CELE_T04A8.7 (1,4-alpha-glucan branching enzyme), Caenorhabditis elegans

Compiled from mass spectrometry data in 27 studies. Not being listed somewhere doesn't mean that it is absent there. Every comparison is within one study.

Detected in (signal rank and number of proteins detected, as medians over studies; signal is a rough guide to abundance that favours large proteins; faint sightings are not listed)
- embryo [no. 340 of 1900 (1 study)]
- dauer larva [no. 490 of 3100 (1 study)]
- whole animal [no. 600 of 4300 (5 studies, 340 to 940)]
- larva [no. 860 of 3300 (1 study)]
- whole organism [no. 990 of 4100 (6 studies, 730 to 1100)]
- whole body [no. 1100 of 4900 (6 studies, 440 to 1600)]
- young adult [no. 1200 of 5200 (2 studies, 700 to 1700)]
- whole worm [no. 770 of 1400 (1 study)]
- gonad [no. 1100 of 2500 (1 study)]
- L4 larva [no. 1100 of 1700 (1 study)]

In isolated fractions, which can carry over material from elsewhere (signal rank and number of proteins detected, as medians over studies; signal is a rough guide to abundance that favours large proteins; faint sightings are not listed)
- whole-animal lysate, soluble fraction [no. 550 of 4000 (1 study)]
- whole animal, insoluble fraction [no. 720 of 3900 (1 study)]
- whole-animal lysate, insoluble fraction [no. 600 of 2700 (1 study)]

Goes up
- single whole adult Caenorhabditis elegans worms | adult day 5 vs adult day 1 | 1.6× (n=11)

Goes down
- whole daf-2(e1370) mutant Caenorhabditis elegans larvae | L3 larvae (exiting dauer) vs dauer larvae | 2.9× (n=3)

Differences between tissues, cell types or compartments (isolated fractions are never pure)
- Caenorhabditis elegans | gonad vs intestine, tissue pooled from five worms | 2.4× higher (n=4)